RT1-CE5, RCG56788 in Rattus norvegicus [A0A8J8YPS9]

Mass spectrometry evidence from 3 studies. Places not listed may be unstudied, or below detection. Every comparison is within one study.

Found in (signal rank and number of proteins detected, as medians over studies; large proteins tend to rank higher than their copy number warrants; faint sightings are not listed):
* lung | no. 1100 of 5100 (1 study)
* PC12 cells | no. 1400 of 3900 (1 study)
* cardiomyocytes | no. 1500 of 4000 (1 study)
* kidney | no. 2800 of 5100 (1 study)
* testis | no. 3100 of 5600 (1 study)

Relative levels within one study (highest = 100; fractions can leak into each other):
* lung 100, kidney 27, testis 24

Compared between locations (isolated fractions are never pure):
* lung vs kidney — Rattus norvegicus — 3.4x higher (n=4)